Title: Dpp3 Dipeptidyl peptidase 3 in Cricetulus griseus

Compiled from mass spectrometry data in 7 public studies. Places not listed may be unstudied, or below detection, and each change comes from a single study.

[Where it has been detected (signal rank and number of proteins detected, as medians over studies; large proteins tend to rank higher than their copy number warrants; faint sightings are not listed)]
CHO-K1 cells  rank 300 of 3700 (4 studies, 110 to 670)
CHO cells  rank 280 of 1100 (1 study)
CHO-K1GS cells  rank 1600 of 4700 (1 study)

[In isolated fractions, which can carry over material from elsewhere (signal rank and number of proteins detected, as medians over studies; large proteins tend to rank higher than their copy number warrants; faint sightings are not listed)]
CHO cells, culture medium  rank 140 of 1400 (1 study)

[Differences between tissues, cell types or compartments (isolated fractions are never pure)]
Cricetulus griseus CHO-K1 cells; small extracellular vesicles vs soluble host cell protein, late death phase: quantified only in HCP late death (n=2)